## Rhodotorula toruloides RHTO_00183 (Proteophosphoglycan ppg4)

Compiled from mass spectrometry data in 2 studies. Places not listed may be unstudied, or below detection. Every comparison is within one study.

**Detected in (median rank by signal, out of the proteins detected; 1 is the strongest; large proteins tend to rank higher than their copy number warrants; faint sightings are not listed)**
• cultured cells [rank 960 of 2600 (2 studies, 350 to 1600)]

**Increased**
• Rhodotorula toruloides cells grown on xylose in batch bioreactors | 120 h stationary phase vs 48 h exponential phase | 4.5× (n=3)
• Rhodotorula toruloides cells grown on xylose in batch bioreactors | 168 h late stationary phase vs 48 h exponential phase | 5.4× (n=3)